## Rhodotorula toruloides RHTO_07550 Gluconate 5-dehydrogenase [M7XSK8]

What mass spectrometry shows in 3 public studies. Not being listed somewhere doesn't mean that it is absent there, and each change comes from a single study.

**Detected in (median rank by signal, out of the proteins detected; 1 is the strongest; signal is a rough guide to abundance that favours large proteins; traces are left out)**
cultured cells [rank 1000 of 2800 (3 studies, 310 to 1300)]

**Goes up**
Rhodotorula toruloides CCT 7815 cells grown in batch bioreactors in chemically defined mineral medium | xylose vs glucose as carbon source, exponential phase | 10x (n=2)

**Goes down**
Rhodotorula toruloides cells grown on xylose in batch bioreactors | adapted strain with 20 mmol/L H2O2 (171 h) vs parental strain without H2O2 (168 h), both in late stationary phase | 1.9x (n=3)